== RALB (Small monomeric GTPase), Gallus gallus ==

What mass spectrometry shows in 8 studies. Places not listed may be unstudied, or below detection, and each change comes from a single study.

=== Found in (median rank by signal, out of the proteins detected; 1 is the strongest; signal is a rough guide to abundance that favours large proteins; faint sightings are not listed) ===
- liver; rank 1500 of 5300 (1 study)
- DT40 cells; rank 1700 of 6100 (1 study)
- brain; rank 1900 of 6300 (1 study)
- chondrogenic micromass culture; rank 2300 of 5900 (1 study)
- midbrain; rank 2600 of 5800 (1 study)
- bursa of Fabricius (Gallus gallus with Reticuloendotheliosis virus); rank 3500 of 5600 (1 study)

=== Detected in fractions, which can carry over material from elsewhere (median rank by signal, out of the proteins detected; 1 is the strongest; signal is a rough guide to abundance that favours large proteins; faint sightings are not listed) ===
- pectoralis major muscle, sarcoplasmic reticulum; rank 230 of 1700 (1 study)

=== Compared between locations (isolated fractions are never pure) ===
- migrasomes (collagen) vs cell body, in Gallus gallus embryo cells: 3.7× higher (n=3)
- migrasomes (trypsin) vs cell body, in Gallus gallus embryo cells: 2.6× higher (n=2)